## Rattus norvegicus Cep68 (Centrosomal protein of 68 kDa)

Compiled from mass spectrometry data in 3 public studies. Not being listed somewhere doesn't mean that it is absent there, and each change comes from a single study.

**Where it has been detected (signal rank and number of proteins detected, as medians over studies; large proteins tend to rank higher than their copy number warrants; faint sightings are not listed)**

• heart [no. 4300 of 6700 (1 study)]

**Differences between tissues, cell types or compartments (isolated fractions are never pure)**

• Rattus norvegicus INS-1E cells; nucleus vs total lysate: 5.7x higher (n=3)

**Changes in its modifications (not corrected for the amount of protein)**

• S180 phosphorylation (D3ZZ61): differentiated rat L6 myotubes; hyperosmotic stress vs untreated: 1.8x higher (n=3)
• S183 phosphorylation (D3ZZ61): differentiated rat L6 myotubes; hyperosmotic stress vs untreated: 1.8x higher (n=3)
• S499 phosphorylation (D3ZZ61): differentiated rat L6 myotubes; hyperosmotic stress vs untreated: 2.7x lower (n=3)
• S510 phosphorylation (D3ZZ61): differentiated rat L6 myotubes; hyperosmotic stress vs untreated: 1.8x higher (n=3)